Title: Metabolites annotated in tomato (Solanum lycopersicum) seeds by positive-mode LC-MS/MS

Seeds taken from tomato fruit were profiled by untargeted liquid chromatography–tandem mass spectrometry in positive ion mode. Fruit from endophyte-inoculated and uninoculated plants are combined here. Compounds were named from fragment spectrum library matches.

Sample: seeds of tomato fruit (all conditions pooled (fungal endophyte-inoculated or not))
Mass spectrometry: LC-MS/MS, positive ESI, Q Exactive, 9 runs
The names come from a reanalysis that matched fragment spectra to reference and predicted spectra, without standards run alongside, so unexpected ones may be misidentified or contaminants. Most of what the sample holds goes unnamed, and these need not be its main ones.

compound	runs_identified_in
Phosphocholine	9/9
Asp-Phe	7/9
Caffeoylputrescine	7/9
Citric acid	7/9
Feruloylputrescine	7/9
Feruloyltyramine	7/9
Pantothenic acid	7/9
Val-Tyr	7/9
gamma-Glutamylglutamic acid	6/9
Spermidine	6/9
Uracil	6/9
Glutamine	5/9
Guanine	5/9
AMP	4/9
Lumichrome	4/9
Sinapic acid	4/9
Tetrahydroharman-3-carboxylic acid	4/9
Thr-Phe	4/9
Valylproline	4/9
Aspartic acid	3/9
Cysteinylglycine	3/9
gamma-Glutamylcysteine	3/9
N-Feruloyl-3-methoxytyramine	3/9
Phenylalanyl-tryptophan	3/9
S-Methylmethionine	3/9
Trp-Gly	3/9
4-Guanidinobutanoic acid	2/9
Citrulline	2/9
N6-Succinyladenosine	2/9
N6-Threonylcarbamoyladenosine	2/9
pyroGlu-Pro	2/9
Syringic acid	2/9
Tryptophan	2/9
Tyrosyl-proline	2/9
Val-Trp	2/9

Phosphocholine, a choline metabolite tied to phosphatidylcholine synthesis, was annotated in every run. Phenolamides, dipeptides and glutathione-related compounds such as gamma-glutamylcysteine and cysteinylglycine make up much of the rest.